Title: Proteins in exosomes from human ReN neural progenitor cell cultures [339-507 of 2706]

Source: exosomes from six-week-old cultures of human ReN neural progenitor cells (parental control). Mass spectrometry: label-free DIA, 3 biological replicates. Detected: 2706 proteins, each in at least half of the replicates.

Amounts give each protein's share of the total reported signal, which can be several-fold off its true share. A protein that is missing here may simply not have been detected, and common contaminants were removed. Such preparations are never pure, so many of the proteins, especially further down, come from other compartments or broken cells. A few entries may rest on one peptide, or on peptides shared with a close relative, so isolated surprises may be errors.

{"rank": 339, "gene": "DDX39B", "protein name": "Spliceosome RNA helicase DDX39B", "amount (%)": 0.015, "usual location": "nucleus and cytoplasm"}
{"rank": 340, "gene": "MCM3", "protein name": "DNA replication licensing factor MCM3", "amount (%)": 0.015, "usual location": "nucleus and chromosome"}
{"rank": 341, "gene": "COPA", "protein name": "Coatomer subunit alpha", "amount (%)": 0.015, "usual location": "cytoplasm and Golgi"}
{"rank": 342, "gene": "PSMD1", "protein name": "26S proteasome non-ATPase regulatory subunit 1", "amount (%)": 0.015, "usual location": ""}
{"rank": 343, "gene": "DECR1", "protein name": "2,4-dienoyl-CoA reductase [(3E)-enoyl-CoA-producing], mitochondrial", "amount (%)": 0.014, "usual location": "mitochondrion"}
{"rank": 344, "gene": "RPS4Y1/RPS4X", "protein name": "Small ribosomal subunit protein eS4, Y isoform 1", "amount (%)": 0.014, "usual location": ""}
{"rank": 345, "gene": "FDPS", "protein name": "Farnesyl pyrophosphate synthase", "amount (%)": 0.014, "usual location": "cytoplasm"}
{"rank": 346, "gene": "UBE2R2", "protein name": "Ubiquitin-conjugating enzyme E2 R2", "amount (%)": 0.014, "usual location": ""}
{"rank": 347, "gene": "LAMA4", "protein name": "Laminin subunit alpha-4", "amount (%)": 0.014, "usual location": "secreted and extracellular space"}
{"rank": 348, "gene": "PSMC3", "protein name": "26S proteasome regulatory subunit 6A", "amount (%)": 0.014, "usual location": "cytoplasm and nucleus"}
{"rank": 349, "gene": "SART3", "protein name": "Spliceosome associated factor 3, U4/U6 recycling protein", "amount (%)": 0.014, "usual location": "nucleus and nucleoplasm"}
{"rank": 350, "gene": "NPTN", "protein name": "Neuroplastin", "amount (%)": 0.014, "usual location": "cell membrane and postsynaptic density"}
{"rank": 351, "gene": "CALU", "protein name": "Calumenin", "amount (%)": 0.014, "usual location": "endoplasmic reticulum and Golgi"}
{"rank": 352, "gene": "RPS23", "protein name": "Small ribosomal subunit protein uS12", "amount (%)": 0.014, "usual location": "cytoplasm and cytosol"}
{"rank": 353, "gene": "NOMO1", "protein name": "BOS complex subunit NOMO1", "amount (%)": 0.014, "usual location": "endoplasmic reticulum"}
{"rank": 354, "gene": "APEH", "protein name": "Acylamino-acid-releasing enzyme", "amount (%)": 0.014, "usual location": "cytoplasm"}
{"rank": 355, "gene": "HK1", "protein name": "Hexokinase-1", "amount (%)": 0.014, "usual location": "mitochondrion and cytoplasm"}
{"rank": 356, "gene": "LAP3", "protein name": "Cytosol aminopeptidase", "amount (%)": 0.014, "usual location": "cytoplasm"}
{"rank": 357, "gene": "RPL6", "protein name": "Large ribosomal subunit protein eL6", "amount (%)": 0.014, "usual location": "cytoplasm and cytosol"}
{"rank": 358, "gene": "CPAP", "protein name": "Centrosomal P4.1-associated protein", "amount (%)": 0.014, "usual location": "cytoplasm and cytoskeleton"}
{"rank": 359, "gene": "SEPTIN7", "protein name": "Septin-7", "amount (%)": 0.014, "usual location": "cytoplasm and chromosome"}
{"rank": 360, "gene": "RPL15", "protein name": "Large ribosomal subunit protein eL15", "amount (%)": 0.014, "usual location": "cytoplasm"}
{"rank": 361, "gene": "BCAT1", "protein name": "Branched-chain-amino-acid aminotransferase, cytosolic", "amount (%)": 0.014, "usual location": "cytoplasm"}
{"rank": 362, "gene": "CFL1", "protein name": "Cofilin-1", "amount (%)": 0.014, "usual location": "nucleus and cytoplasm"}
{"rank": 363, "gene": "VDAC1", "protein name": "Non-selective voltage-gated ion channel VDAC1", "amount (%)": 0.014, "usual location": "mitochondrion and cell membrane"}
{"rank": 364, "gene": "SEPTIN8/SEPTIN11", "protein name": "Septin-8", "amount (%)": 0.014, "usual location": "cytoplasm and cytoskeleton"}
{"rank": 365, "gene": "PRKDC", "protein name": "DNA-dependent protein kinase catalytic subunit", "amount (%)": 0.014, "usual location": "nucleus and nucleolus"}
{"rank": 366, "gene": "PSMB5", "protein name": "Proteasome subunit beta type-5", "amount (%)": 0.014, "usual location": "cytoplasm and nucleus"}
{"rank": 367, "gene": "IDH1/IDH2", "protein name": "Isocitrate dehydrogenase [NADP] cytoplasmic", "amount (%)": 0.014, "usual location": "cytoplasm and cytosol"}
{"rank": 368, "gene": "Y-FGCZCont00359", "protein name": "P15497 SWISS-PROT:P15497 (Bos taurus) Apolipoprotein A-I precursor", "amount (%)": 0.014, "usual location": ""}
{"rank": 369, "gene": "HSPA4", "protein name": "Heat shock 70 kDa protein 4", "amount (%)": 0.014, "usual location": "cytoplasm"}
{"rank": 370, "gene": "ARF4/ARF5", "protein name": "ADP-ribosylation factor 4", "amount (%)": 0.014, "usual location": "Golgi and membrane"}
{"rank": 371, "gene": "SEPTIN11", "protein name": "Septin-11", "amount (%)": 0.014, "usual location": "cytoplasm and cytoskeleton"}
{"rank": 372, "gene": "ACTR1A", "protein name": "Alpha-centractin", "amount (%)": 0.013, "usual location": "cytoplasm and cytoskeleton"}
{"rank": 373, "gene": "NAA15", "protein name": "N-alpha-acetyltransferase 15, NatA auxiliary subunit", "amount (%)": 0.013, "usual location": "cytoplasm and nucleus"}
{"rank": 374, "gene": "RPSA", "protein name": "Small ribosomal subunit protein uS2", "amount (%)": 0.013, "usual location": "cell membrane and cytoplasm"}
{"rank": 375, "gene": "ADH5", "protein name": "Alcohol dehydrogenase class-3", "amount (%)": 0.013, "usual location": "cytoplasm"}
{"rank": 376, "gene": "EIF5", "protein name": "Eukaryotic translation initiation factor 5", "amount (%)": 0.013, "usual location": "cytoplasm"}
{"rank": 377, "gene": "PSMD11", "protein name": "26S proteasome non-ATPase regulatory subunit 11", "amount (%)": 0.013, "usual location": "nucleus and cytoplasm"}
{"rank": 378, "gene": "PRPF19", "protein name": "Pre-mRNA-processing factor 19", "amount (%)": 0.013, "usual location": "nucleus and nucleoplasm"}
{"rank": 379, "gene": "SF3B1", "protein name": "Splicing factor 3B subunit 1", "amount (%)": 0.013, "usual location": "nucleus"}
{"rank": 380, "gene": "Y-FGCZCont00343", "protein name": "P17690 SWISS-PROT:P17690 (Bos taurus) Beta-2-glycoprotein 1 precursor", "amount (%)": 0.013, "usual location": ""}
{"rank": 381, "gene": "PSMB7", "protein name": "Proteasome subunit beta type-7", "amount (%)": 0.013, "usual location": "cytoplasm and nucleus"}
{"rank": 382, "gene": "VGF", "protein name": "Neurosecretory protein VGF", "amount (%)": 0.013, "usual location": "secreted and cytoplasmic vesicle"}
{"rank": 383, "gene": "SNRPD3", "protein name": "Small nuclear ribonucleoprotein Sm D3", "amount (%)": 0.013, "usual location": "cytoplasm and cytosol"}
{"rank": 384, "gene": "PFKM/PFKL/PFKP", "protein name": "ATP-dependent 6-phosphofructokinase, muscle type", "amount (%)": 0.013, "usual location": "cytoplasm"}
{"rank": 385, "gene": "SUB1", "protein name": "Activated RNA polymerase II transcriptional coactivator p15", "amount (%)": 0.013, "usual location": "nucleus"}
{"rank": 386, "gene": "RPL19", "protein name": "Large ribosomal subunit protein eL19", "amount (%)": 0.013, "usual location": "cytoplasm"}
{"rank": 387, "gene": "SEPTIN9", "protein name": "Septin-9", "amount (%)": 0.013, "usual location": "cytoplasm and cytoskeleton"}
{"rank": 388, "gene": "G3BP1", "protein name": "Ras GTPase-activating protein-binding protein 1", "amount (%)": 0.013, "usual location": "cytoplasm and cytosol"}
{"rank": 389, "gene": "CAMK2D", "protein name": "Calcium/calmodulin-dependent protein kinase type II subunit delta", "amount (%)": 0.013, "usual location": "cell membrane and sarcolemma"}
{"rank": 390, "gene": "ST13", "protein name": "Hsc70-interacting protein", "amount (%)": 0.013, "usual location": "cytoplasm"}
{"rank": 391, "gene": "PRDX4", "protein name": "Peroxiredoxin-4", "amount (%)": 0.013, "usual location": "cytoplasm and endoplasmic reticulum"}
{"rank": 392, "gene": "PSAT1", "protein name": "Phosphoserine aminotransferase", "amount (%)": 0.013, "usual location": ""}
{"rank": 393, "gene": "SF3A2", "protein name": "Splicing factor 3A subunit 2", "amount (%)": 0.012, "usual location": "nucleus"}
{"rank": 394, "gene": "TPI1", "protein name": "Triosephosphate isomerase", "amount (%)": 0.012, "usual location": "cytoplasm"}
{"rank": 395, "gene": "EIF4A3/EIF4A1/EIF4A2", "protein name": "Eukaryotic initiation factor 4A-III", "amount (%)": 0.012, "usual location": "nucleus and cytoplasm"}
{"rank": 396, "gene": "ARF3/ARF1", "protein name": "ADP-ribosylation factor 3", "amount (%)": 0.012, "usual location": "Golgi and cytoplasm"}
{"rank": 397, "gene": "PSMC6", "protein name": "26S proteasome regulatory subunit 10B", "amount (%)": 0.012, "usual location": "cytoplasm and nucleus"}
{"rank": 398, "gene": "CAPZA2/CAPZA1", "protein name": "F-actin-capping protein subunit alpha-2", "amount (%)": 0.012, "usual location": ""}
{"rank": 399, "gene": "PSMA3", "protein name": "Proteasome subunit alpha type-3", "amount (%)": 0.012, "usual location": "cytoplasm and nucleus"}
{"rank": 400, "gene": "PHGDH", "protein name": "D-3-phosphoglycerate dehydrogenase", "amount (%)": 0.012, "usual location": ""}
{"rank": 401, "gene": "SNRNP200", "protein name": "U5 small nuclear ribonucleoprotein 200 kDa helicase", "amount (%)": 0.012, "usual location": "nucleus"}
{"rank": 402, "gene": "HTATSF1", "protein name": "17S U2 SnRNP complex component HTATSF1", "amount (%)": 0.012, "usual location": "nucleus and chromosome"}
{"rank": 403, "gene": "SRM", "protein name": "Spermidine synthase", "amount (%)": 0.012, "usual location": ""}
{"rank": 404, "gene": "AP2S1", "protein name": "AP-2 complex subunit sigma", "amount (%)": 0.012, "usual location": "cell membrane and membrane"}
{"rank": 405, "gene": "GPI", "protein name": "Glucose-6-phosphate isomerase", "amount (%)": 0.012, "usual location": "cytoplasm and secreted"}
{"rank": 406, "gene": "AQP4", "protein name": "Aquaporin-4", "amount (%)": 0.012, "usual location": "cell membrane and basolateral cell membrane"}
{"rank": 407, "gene": "HNRNPUL2", "protein name": "Heterogeneous nuclear ribonucleoprotein U-like protein 2", "amount (%)": 0.012, "usual location": "nucleus"}
{"rank": 408, "gene": "NARS1", "protein name": "Asparagine--tRNA ligase, cytoplasmic", "amount (%)": 0.012, "usual location": "cytoplasm"}
{"rank": 409, "gene": "FBL", "protein name": "rRNA 2'-O-methyltransferase fibrillarin", "amount (%)": 0.012, "usual location": "nucleus and nucleolus"}
{"rank": 410, "gene": "SMYD5", "protein name": "Protein-lysine N-trimethyltransferase SMYD5", "amount (%)": 0.012, "usual location": "cytoplasm"}
{"rank": 411, "gene": "RPS17", "protein name": "Small ribosomal subunit protein eS17", "amount (%)": 0.012, "usual location": "cytoplasm and nucleus"}
{"rank": 412, "gene": "RPL27A", "protein name": "Large ribosomal subunit protein uL15", "amount (%)": 0.012, "usual location": "cytoplasm"}
{"rank": 413, "gene": "GNB4", "protein name": "Guanine nucleotide-binding protein subunit beta-4", "amount (%)": 0.011, "usual location": ""}
{"rank": 414, "gene": "MAP4K4/TNIK", "protein name": "Mitogen-activated protein kinase kinase kinase kinase 4", "amount (%)": 0.011, "usual location": "cytoplasm"}
{"rank": 415, "gene": "AAMP", "protein name": "Angio-associated migratory cell protein", "amount (%)": 0.011, "usual location": "cell membrane and cytoplasm"}
{"rank": 416, "gene": "PSMB3", "protein name": "Proteasome subunit beta type-3", "amount (%)": 0.011, "usual location": "cytoplasm and nucleus"}
{"rank": 417, "gene": "VARS1", "protein name": "Valine--tRNA ligase", "amount (%)": 0.011, "usual location": ""}
{"rank": 418, "gene": "CPS1", "protein name": "Carbamoyl-phosphate synthase [ammonia], mitochondrial", "amount (%)": 0.011, "usual location": "mitochondrion and nucleus"}
{"rank": 419, "gene": "RAB7A", "protein name": "Ras-related protein Rab-7a", "amount (%)": 0.011, "usual location": "cytoplasmic vesicle and phagosome membrane"}
{"rank": 420, "gene": "PAICS", "protein name": "Bifunctional phosphoribosylaminoimidazole carboxylase/phosphoribosylaminoimidazole succinocarboxamide synthetase", "amount (%)": 0.011, "usual location": ""}
{"rank": 421, "gene": "AARS1", "protein name": "Alanine--tRNA ligase, cytoplasmic", "amount (%)": 0.011, "usual location": "cytoplasm and nucleus"}
{"rank": 422, "gene": "ATP2B1/ATP2B4/ATP2B2", "protein name": "Plasma membrane calcium-transporting ATPase 1", "amount (%)": 0.011, "usual location": "cell membrane and basolateral cell membrane"}
{"rank": 423, "gene": "PPP2CB/PPP2CA", "protein name": "Serine/threonine-protein phosphatase 2A catalytic subunit beta isoform", "amount (%)": 0.011, "usual location": "cytoplasm and nucleus"}
{"rank": 424, "gene": "RPS24", "protein name": "Small ribosomal subunit protein eS24", "amount (%)": 0.011, "usual location": "cytoplasm and nucleus"}
{"rank": 425, "gene": "NID1", "protein name": "Nidogen-1", "amount (%)": 0.011, "usual location": "secreted and extracellular space"}
{"rank": 426, "gene": "CALM1/CALM2/CALM3", "protein name": "Calmodulin-1", "amount (%)": 0.011, "usual location": "cytoplasm and cytoskeleton"}
{"rank": 427, "gene": "SF3A1", "protein name": "Splicing factor 3A subunit 1", "amount (%)": 0.011, "usual location": "nucleus"}
{"rank": 428, "gene": "RPL12", "protein name": "Large ribosomal subunit protein uL11", "amount (%)": 0.011, "usual location": "cytoplasm"}
{"rank": 429, "gene": "SCARB2", "protein name": "Lysosome membrane protein 2", "amount (%)": 0.011, "usual location": "lysosome"}
{"rank": 430, "gene": "RPL7A", "protein name": "Large ribosomal subunit protein eL8", "amount (%)": 0.011, "usual location": "cytoplasm"}
{"rank": 431, "gene": "EIF3M", "protein name": "Eukaryotic translation initiation factor 3 subunit M", "amount (%)": 0.011, "usual location": "cytoplasm"}
{"rank": 432, "gene": "DCAF8", "protein name": "DDB1- and CUL4-associated factor 8", "amount (%)": 0.011, "usual location": "nucleus and cytoplasm"}
{"rank": 433, "gene": "HSPA1A/HSPA1B", "protein name": "Heat shock 70 kDa protein 1A", "amount (%)": 0.011, "usual location": "cytoplasm and nucleus"}
{"rank": 434, "gene": "Y-FGCZCont00374", "protein name": "Q3MHN5 SWISS-PROT:Q3MHN5 (Bos taurus) Vitamin D-binding protein precursor", "amount (%)": 0.011, "usual location": ""}
{"rank": 435, "gene": "CLIC1", "protein name": "Chloride intracellular channel protein 1", "amount (%)": 0.011, "usual location": "nucleus and cytoplasm"}
{"rank": 436, "gene": "ILF3", "protein name": "Interleukin enhancer-binding factor 3", "amount (%)": 0.011, "usual location": "nucleus and nucleolus"}
{"rank": 437, "gene": "EPRS1", "protein name": "Bifunctional glutamate/proline--tRNA ligase", "amount (%)": 0.011, "usual location": "cytoplasm and cytosol"}
{"rank": 438, "gene": "DDX5/DDX17", "protein name": "Probable ATP-dependent RNA helicase DDX5", "amount (%)": 0.011, "usual location": "nucleus and nucleolus"}
{"rank": 439, "gene": "FGFBP3", "protein name": "Fibroblast growth factor-binding protein 3", "amount (%)": 0.011, "usual location": "secreted"}
{"rank": 440, "gene": "SF3A3", "protein name": "Splicing factor 3A subunit 3", "amount (%)": 0.011, "usual location": "nucleus"}
{"rank": 441, "gene": "IARS1", "protein name": "Isoleucine--tRNA ligase, cytoplasmic", "amount (%)": 0.011, "usual location": "cytoplasm and cytosol"}
{"rank": 442, "gene": "PPP2R2A", "protein name": "Serine/threonine-protein phosphatase 2A 55 kDa regulatory subunit B alpha isoform", "amount (%)": 0.011, "usual location": ""}
{"rank": 443, "gene": "EPHA2/EPHA3/EPHB2/…", "protein name": "Ephrin type-A receptor 2", "amount (%)": 0.011, "usual location": "cell membrane and cell projection"}
{"rank": 444, "gene": "HMGCS1", "protein name": "Hydroxymethylglutaryl-CoA synthase, cytoplasmic", "amount (%)": 0.011, "usual location": "cytoplasm"}
{"rank": 445, "gene": "PGAM1", "protein name": "Phosphoglycerate mutase 1", "amount (%)": 0.011, "usual location": ""}
{"rank": 446, "gene": "SCAMP4", "protein name": "Secretory carrier-associated membrane protein 4", "amount (%)": 0.011, "usual location": "membrane"}
{"rank": 447, "gene": "TSPAN3", "protein name": "Tetraspanin-3", "amount (%)": 0.011, "usual location": "membrane"}
{"rank": 448, "gene": "ALDH7A1", "protein name": "Alpha-aminoadipic semialdehyde dehydrogenase", "amount (%)": 0.011, "usual location": "cytoplasm and cytosol"}
{"rank": 449, "gene": "RPS15", "protein name": "Small ribosomal subunit protein uS19", "amount (%)": 0.011, "usual location": "cytoplasm"}
{"rank": 450, "gene": "RPL7", "protein name": "Large ribosomal subunit protein uL30", "amount (%)": 0.01, "usual location": "cytoplasm"}
{"rank": 451, "gene": "PSMA2", "protein name": "Proteasome subunit alpha type-2", "amount (%)": 0.01, "usual location": "cytoplasm and nucleus"}
{"rank": 452, "gene": "SEMA3A", "protein name": "Semaphorin-3A", "amount (%)": 0.01, "usual location": "secreted"}
{"rank": 453, "gene": "HNRNPK", "protein name": "Heterogeneous nuclear ribonucleoprotein K", "amount (%)": 0.01, "usual location": "cytoplasm and nucleus"}
{"rank": 454, "gene": "MYH10", "protein name": "Myosin-10", "amount (%)": 0.01, "usual location": "cell projection and lamellipodium"}
{"rank": 455, "gene": "FLOT1", "protein name": "Flotillin-1", "amount (%)": 0.01, "usual location": "cell membrane and endosome"}
{"rank": 456, "gene": "HSPA4L", "protein name": "Heat shock 70 kDa protein 4L", "amount (%)": 0.01, "usual location": "cytoplasm and nucleus"}
{"rank": 457, "gene": "FLNB/FLNA", "protein name": "Filamin-B", "amount (%)": 0.01, "usual location": "cytoplasm and cell cortex"}
{"rank": 458, "gene": "AP2A1", "protein name": "AP-2 complex subunit alpha-1", "amount (%)": 0.01, "usual location": "cell membrane and membrane"}
{"rank": 459, "gene": "PDCD6IP", "protein name": "Programmed cell death 6-interacting protein", "amount (%)": 0.01, "usual location": "cytoplasm and cytosol"}
{"rank": 460, "gene": "DEK", "protein name": "Protein DEK", "amount (%)": 0.01, "usual location": "nucleus"}
{"rank": 461, "gene": "ATP6V1A", "protein name": "V-type proton ATPase catalytic subunit A", "amount (%)": 0.01, "usual location": "cytoplasm and cytosol"}
{"rank": 462, "gene": "SYPL1", "protein name": "Synaptophysin-like protein 1", "amount (%)": 0.01, "usual location": "cytoplasmic vesicle membrane and melanosome"}
{"rank": 463, "gene": "PRPF8", "protein name": "Pre-mRNA-processing-splicing factor 8", "amount (%)": 0.01, "usual location": "nucleus"}
{"rank": 464, "gene": "PON2", "protein name": "Serum paraoxonase/arylesterase 2", "amount (%)": 0.0099, "usual location": "membrane"}
{"rank": 465, "gene": "G6PD", "protein name": "Glucose-6-phosphate 1-dehydrogenase", "amount (%)": 0.0099, "usual location": "cytoplasm and cytosol"}
{"rank": 466, "gene": "PYGB", "protein name": "Glycogen phosphorylase, brain form", "amount (%)": 0.0098, "usual location": ""}
{"rank": 467, "gene": "HUWE1", "protein name": "E3 ubiquitin-protein ligase HUWE1", "amount (%)": 0.0098, "usual location": "cytoplasm and nucleus"}
{"rank": 468, "gene": "RPL28", "protein name": "Large ribosomal subunit protein eL28", "amount (%)": 0.0098, "usual location": "cytoplasm"}
{"rank": 469, "gene": "PPIA", "protein name": "Peptidyl-prolyl cis-trans isomerase A", "amount (%)": 0.0097, "usual location": "cytoplasm and secreted"}
{"rank": 470, "gene": "ACTR2", "protein name": "Actin-related protein 2", "amount (%)": 0.0097, "usual location": "cytoplasm and cytoskeleton"}
{"rank": 471, "gene": "LARS1", "protein name": "Leucine--tRNA ligase, cytoplasmic", "amount (%)": 0.0097, "usual location": "cytoplasm"}
{"rank": 472, "gene": "EIF2S3", "protein name": "Eukaryotic translation initiation factor 2 subunit 3", "amount (%)": 0.0097, "usual location": "cytoplasm and cytosol"}
{"rank": 473, "gene": "SUPT6H", "protein name": "Transcription elongation factor SPT6", "amount (%)": 0.0096, "usual location": "nucleus"}
{"rank": 474, "gene": "POLR1A", "protein name": "DNA-directed RNA polymerase I subunit RPA1", "amount (%)": 0.0096, "usual location": "nucleus and nucleolus"}
{"rank": 475, "gene": "CD47", "protein name": "Leukocyte surface antigen CD47", "amount (%)": 0.0096, "usual location": "cell membrane"}
{"rank": 476, "gene": "UBA2", "protein name": "SUMO-activating enzyme subunit 2", "amount (%)": 0.0096, "usual location": "cytoplasm and nucleus"}
{"rank": 477, "gene": "CHGB", "protein name": "Secretogranin-1", "amount (%)": 0.0095, "usual location": "secreted"}
{"rank": 478, "gene": "RAP2A/RAP2B/RAP2C", "protein name": "Ras-related protein Rap-2a", "amount (%)": 0.0095, "usual location": "midbody and cell projection"}
{"rank": 479, "gene": "RPL34", "protein name": "Large ribosomal subunit protein eL34", "amount (%)": 0.0095, "usual location": "cytoplasm and cytosol"}
{"rank": 480, "gene": "NTN1", "protein name": "Netrin-1", "amount (%)": 0.0094, "usual location": "secreted and cytoplasm"}
{"rank": 481, "gene": "EIF2B4", "protein name": "Translation initiation factor eIF2B subunit delta", "amount (%)": 0.0094, "usual location": "cytoplasm and cytosol"}
{"rank": 482, "gene": "LAMB2", "protein name": "Laminin subunit beta-2", "amount (%)": 0.0094, "usual location": "secreted and extracellular space"}
{"rank": 483, "gene": "DDX3X/DDX5/DDX17", "protein name": "ATP-dependent RNA helicase DDX3X", "amount (%)": 0.0094, "usual location": "cell membrane and nucleus"}
{"rank": 484, "gene": "WDR77", "protein name": "Methylosome protein WDR77", "amount (%)": 0.0094, "usual location": "nucleus and cytoplasm"}
{"rank": 485, "gene": "NOP58", "protein name": "Nucleolar protein 58", "amount (%)": 0.0093, "usual location": "nucleus and nucleolus"}
{"rank": 486, "gene": "GNAI3", "protein name": "Guanine nucleotide-binding protein G(i) subunit alpha-3", "amount (%)": 0.0093, "usual location": "cytoplasm and cell membrane"}
{"rank": 487, "gene": "AP2B1/AP1B1", "protein name": "AP-2 complex subunit beta", "amount (%)": 0.0093, "usual location": "cell membrane and membrane"}
{"rank": 488, "gene": "ADK", "protein name": "Adenosine kinase", "amount (%)": 0.0093, "usual location": "nucleus and cytoplasm"}
{"rank": 489, "gene": "ALCAM", "protein name": "CD166 antigen", "amount (%)": 0.0092, "usual location": "cell membrane and cell projection"}
{"rank": 490, "gene": "PRMT5", "protein name": "Protein arginine N-methyltransferase 5", "amount (%)": 0.0092, "usual location": "cytoplasm and nucleus"}
{"rank": 491, "gene": "PCNA", "protein name": "Proliferating cell nuclear antigen", "amount (%)": 0.0092, "usual location": "nucleus"}
{"rank": 492, "gene": "RDX", "protein name": "Radixin", "amount (%)": 0.0092, "usual location": "cell membrane and cytoplasm"}
{"rank": 493, "gene": "COPB2", "protein name": "Coatomer subunit beta'", "amount (%)": 0.0092, "usual location": "cytoplasm and cytosol"}
{"rank": 494, "gene": "IPO4", "protein name": "Importin-4", "amount (%)": 0.0092, "usual location": "cytoplasm and nucleus"}
{"rank": 495, "gene": "MVP", "protein name": "Major vault protein", "amount (%)": 0.0091, "usual location": "cytoplasm and nucleus"}
{"rank": 496, "gene": "TMED2", "protein name": "Transmembrane emp24 domain-containing protein 2", "amount (%)": 0.0091, "usual location": "cytoplasmic vesicle membrane and cytoplasmic vesicle"}
{"rank": 497, "gene": "CNDP2", "protein name": "Cytosolic non-specific dipeptidase", "amount (%)": 0.0091, "usual location": "cytoplasm"}
{"rank": 498, "gene": "IPO9", "protein name": "Importin-9", "amount (%)": 0.0091, "usual location": "cytoplasm and nucleus"}
{"rank": 499, "gene": "Y-FGCZCont00373", "protein name": "Q0IIK2 TREMBL:Q0IIK2 (Bos taurus) Transferrin", "amount (%)": 0.0091, "usual location": ""}
{"rank": 500, "gene": "NACA", "protein name": "Nascent polypeptide-associated complex subunit alpha, muscle-specific form", "amount (%)": 0.009, "usual location": "cytoplasm and nucleus"}
{"rank": 501, "gene": "ACTN4", "protein name": "Alpha-actinin-4", "amount (%)": 0.009, "usual location": "nucleus and cytoplasm"}
{"rank": 502, "gene": "GLG1", "protein name": "Golgi apparatus protein 1", "amount (%)": 0.009, "usual location": "Golgi and cytoplasm"}
{"rank": 503, "gene": "PHB2", "protein name": "Prohibitin-2", "amount (%)": 0.009, "usual location": "mitochondrion and cytoplasm"}
{"rank": 504, "gene": "LTBP1", "protein name": "Latent-transforming growth factor beta-binding protein 1", "amount (%)": 0.009, "usual location": "secreted and extracellular space"}
{"rank": 505, "gene": "MARS1", "protein name": "Methionine--tRNA ligase, cytoplasmic", "amount (%)": 0.0089, "usual location": "cytoplasm and cytosol"}
{"rank": 506, "gene": "ACTR3", "protein name": "Actin-related protein 3", "amount (%)": 0.0089, "usual location": "cytoplasm and cytoskeleton"}
{"rank": 507, "gene": "FABP5", "protein name": "Fatty acid-binding protein 5", "amount (%)": 0.0089, "usual location": "cytoplasm and nucleus"}